Title: Zymomonas mobilis secA – Protein translocase subunit SecA

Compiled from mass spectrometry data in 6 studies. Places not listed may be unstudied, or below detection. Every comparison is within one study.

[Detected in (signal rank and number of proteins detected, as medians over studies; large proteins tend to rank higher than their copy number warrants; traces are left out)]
- cultured cells | rank 180 of 1500 (6 studies, 120 to 240)

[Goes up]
- cellobiose-adapted growth vs glucose growth [extracellular fraction (culture supernatant) of Zymomonas mobilis ZM4 expressing Caulobacter crescentus glycosyl hydrolase GH3]: 1.9-fold (n=3)
- 0.15 M isobutanol vs untreated minimal medium [Zymomonas mobilis ZM4 cultures grown anaerobically]: 1.6-fold (n=4)